**Felis catus A0A2I2UN09 (Ig mu chain C region)**

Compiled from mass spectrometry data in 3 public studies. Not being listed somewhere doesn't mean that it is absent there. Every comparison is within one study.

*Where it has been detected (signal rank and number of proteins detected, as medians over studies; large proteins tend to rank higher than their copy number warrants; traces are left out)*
blood serum [rank 150 of 1600 (1 study)]
oocytes [rank 1200 of 3200 (1 study)]

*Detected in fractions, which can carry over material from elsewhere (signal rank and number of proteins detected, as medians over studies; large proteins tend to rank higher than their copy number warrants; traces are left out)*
blood plasma, extracellular vesicles [rank 8 of 120 (1 study)]